## 2700062C07Rik (RIKEN cDNA 2700062C07 gene) in Mus musculus

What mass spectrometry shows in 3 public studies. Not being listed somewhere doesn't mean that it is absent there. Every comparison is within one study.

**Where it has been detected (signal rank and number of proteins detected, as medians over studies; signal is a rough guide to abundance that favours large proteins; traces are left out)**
- pluripotent stem cells — #2800 of 7000 (1 study)
- IMG microglial cells — #4900 of 7800 (2 studies, 4100 to 5700)

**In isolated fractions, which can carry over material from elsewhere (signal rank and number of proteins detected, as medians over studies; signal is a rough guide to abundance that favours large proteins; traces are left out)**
- pluripotent stem cells, chromatin — #1500 of 5600 (1 study)